# TBC1 domain family member 15 (TBC1D15), Equus caballus

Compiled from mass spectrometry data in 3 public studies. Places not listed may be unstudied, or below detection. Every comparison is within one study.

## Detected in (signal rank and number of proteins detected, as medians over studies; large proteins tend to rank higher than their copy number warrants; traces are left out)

* articular cartilage — #1300 of 3000 (1 study)
* superficial digital flexor tendon — #2600 of 4600 (1 study)
* common digital extensor tendon — #2500 of 3800 (1 study)
* deep digital flexor tendon — #2600 of 3900 (1 study)
* right atrium — #2900 of 4800 (1 study)
* left atrium — #2900 of 4500 (1 study)
* right ventricle — #3000 of 4600 (1 study)
* left ventricle — #3000 of 4500 (1 study)